== hprt-1 (Hypoxanthine phosphoribosyltransferase), Caenorhabditis elegans ==

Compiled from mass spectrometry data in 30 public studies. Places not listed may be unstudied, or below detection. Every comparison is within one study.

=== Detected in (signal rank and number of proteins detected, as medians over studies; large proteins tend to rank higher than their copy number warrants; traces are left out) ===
dauer larva [no. 340 of 3100 (1 study)]
whole body [no. 370 of 3300 (8 studies, middle half 290 to 400)]
adult worm [no. 340 of 2100 (1 study)]
gonad [no. 430 of 2500 (1 study)]
larva [no. 500 of 3300 (1 study)]
whole animal [no. 610 of 4300 (5 studies, 68 to 1400)]
whole organism [no. 630 of 4500 (5 studies, 390 to 790)]
young adult [no. 700 of 4900 (3 studies, 240 to 2400)]
L4 larva [no. 450 of 1700 (1 study)]
intestine [no. 690 of 2100 (1 study)]
whole worm [no. 600 of 1400 (1 study)]
embryo [no. 1200 of 1900 (1 study)]

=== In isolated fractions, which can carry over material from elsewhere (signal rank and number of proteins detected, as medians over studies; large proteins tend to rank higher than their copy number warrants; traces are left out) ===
whole-animal lysate, soluble fraction [no. 480 of 4000 (1 study)]
whole animal, insoluble fraction [no. 570 of 3900 (1 study)]
whole-animal lysate, insoluble fraction [no. 710 of 2700 (1 study)]

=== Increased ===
adult day 5 vs adult day 1 [single whole adult Caenorhabditis elegans worms]: 1.5x (n=11)
added Sip1 vs no added chaperone [insoluble fraction of lysate from non-synchronized hsp-17 deletion Caenorhabditis elegans heated at 37 °C]: 1.8x (n=4)

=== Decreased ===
adult day 10 vs adult day 5 [single whole adult Caenorhabditis elegans worms]: 2.1x (n=10)
L3 larvae (exiting dauer) vs dauer larvae [whole daf-2(e1370) mutant Caenorhabditis elegans larvae]: 1.8x (n=3)
day 6 vs day 0, wild type [insoluble protein aggregates from Caenorhabditis elegans]: 4.1x (n=3)
adult day 12 vs adult day 2, both control RNAi [whole adult Caenorhabditis elegans worms fed E. coli HT115]: 2.3x (n=5)
200 µg/mL silica nanoparticles vs water mock control [whole 4-day-old adult Caenorhabditis elegans EG1285 unc-47p::GFP GABAergic reporter worms]: 1.6x (n=6)

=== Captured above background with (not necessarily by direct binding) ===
anti-Lys48-linked polyubiquitin IP vs anti-FLAG control IP [immunoprecipitates from wild-type Caenorhabditis elegans at day 5 of adulthood]: 3.6x (n=3)
TurboID::PRG-1 pull-down vs TurboID::PIE-1 3'UTR control [TurboID proximity-labelling pull-downs from adult Caenorhabditis elegans]: 3.2x (n=3)
TurboID::NPP-14 pull-down vs TurboID::PIE-1 3'UTR control [TurboID proximity-labelling pull-downs from adult Caenorhabditis elegans]: 7.5x (n=3)